CER26 – Protein ECERIFERUM 26 in Arabidopsis thaliana [Q9SVM9]

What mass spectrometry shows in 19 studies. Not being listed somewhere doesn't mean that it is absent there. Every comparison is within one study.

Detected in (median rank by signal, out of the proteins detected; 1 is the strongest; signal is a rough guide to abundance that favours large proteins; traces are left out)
leaf epidermis (Arabidopsis thaliana with Fusarium graminearum)  #1100 of 3600 (1 study)
leaf epidermis  #1500 of 3700 (1 study)
rosette  #2000 of 4600 (2 studies, 1900 to 2100)
leaf  #1800 of 3200 (2 studies, 1700 to 1800)
shoot  #2200 of 4400 (5 studies, 800 to 3400)
seedling  #2700 of 6000 (6 studies, 1900 to 4400)
whole plant  #3200 of 4900 (3 studies, 1900 to 6300)

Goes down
cycloheximide (24 h) vs no cycloheximide (24 h), wild type — 15-day-old Arabidopsis thaliana Col-0 seedlings grown on MS agar with 1% sucrose — 1.7× (n=5)
carbon starvation vs control with carbon — Arabidopsis thaliana Col-0 plants — 65× (n=4)
carbon starvation vs control with carbon, in atg5 knockout — Arabidopsis thaliana plants — 23× (n=4)
carbon starvation vs control with carbon, in atg7 knockout — Arabidopsis thaliana plants — 59× (n=4)
carbon starvation vs control with carbon, in atg8 nine-gene mutant — Arabidopsis thaliana plants — 43× (n=4)

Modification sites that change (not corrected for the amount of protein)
K209 ubiquitination (K-ε-GG) (Q9SVM9): dexamethasone (10 µM, 6 h, VND7 induction) vs mock, in VND7-VP16-GR line — 10-day-old Arabidopsis thaliana seedlings — 2.4× lower (n=4)
K294 ubiquitination (K-ε-GG) (Q9SVM9): dexamethasone (10 µM, 6 h, VND7 induction) vs mock, in VND7-VP16-GR line — 10-day-old Arabidopsis thaliana seedlings — 2.3× lower (n=4)